== Arhgap32 (Rho GTPase activating protein 32), Rattus norvegicus ==

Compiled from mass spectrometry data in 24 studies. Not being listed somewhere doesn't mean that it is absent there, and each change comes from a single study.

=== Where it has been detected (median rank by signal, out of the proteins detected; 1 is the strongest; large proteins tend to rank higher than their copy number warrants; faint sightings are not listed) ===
* medial prefrontal cortex: rank 780 of 4500 (1 study)
* frontal cortex: rank 990 of 5800 (2 studies, 430 to 1500)
* spinal cord: rank 1300 of 6700 (2 studies, 250 to 2300)
* nucleus accumbens: rank 1400 of 5900 (2 studies, 940 to 1900)
* cerebellum molecular layer: rank 1800 of 5100 (1 study)
* hippocampus: rank 1800 of 4800 (7 studies, 1200 to 3000)
* neocortex: rank 1600 of 3300 (1 study)
* cerebellar white matter: rank 1900 of 4900 (1 study)
* cerebral cortex: rank 1900 of 3900 (1 study)
* brain: rank 2300 of 5700 (2 studies, 2200 to 2300)
* medial amygdala: rank 2100 of 4500 (1 study)
* cortical neurons: rank 2700 of 4700 (1 study)
* neurointermediate lobe of pituitary: rank 3900 of 7400 (2 studies, 3700 to 4100)
* INS-1E cells: rank 5300 of 10000 (1 study)

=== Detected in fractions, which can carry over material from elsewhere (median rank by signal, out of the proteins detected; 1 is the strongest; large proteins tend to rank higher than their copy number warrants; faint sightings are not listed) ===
* frontal cortex, synaptosomes: rank 370 of 6700 (1 study)
* INS-1E cells, nucleus: rank 2400 of 9300 (1 study)

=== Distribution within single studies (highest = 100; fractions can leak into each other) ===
* fractions of INS-1E cells: nucleus 100, cytoplasm 35, whole 23, membranes 14

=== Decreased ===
* right cerebral cortex of adult rats; MCAO with 14 days reperfusion vs sham: 1.8x (n=4)
* rat INS-1E insulinoma cells; thapsigargin 200 nM (16 h) vs untreated: 1.4x (n=2)
* rat INS-1E insulinoma cells; thapsigargin 200 nM (24 h) vs untreated: 1.6x (n=2)

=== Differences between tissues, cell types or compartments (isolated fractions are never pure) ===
* Rattus norvegicus INS-1E cells; membrane fraction vs total lysate: 1.9x lower (n=3)
* Rattus norvegicus INS-1E cells; nucleus vs total lysate: 4.1x higher (n=3)

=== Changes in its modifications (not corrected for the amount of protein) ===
* S627 phosphorylation (F1MAK3): differentiated rat L6 myotubes; hyperosmotic stress vs untreated: 3.9x higher (n=3)
* S720 phosphorylation (F1MAK3): differentiated rat L6 myotubes; hyperosmotic stress vs untreated: 3.3x lower (n=3)
* S752 phosphorylation (F1MAK3): differentiated rat L6 myotubes; aripiprazole vs untreated: quantified only in aripiprazole (n=4)
* S870 phosphorylation (F1MAK3): differentiated rat L6 myotubes; hyperosmotic stress vs untreated: 2.1x higher (n=3)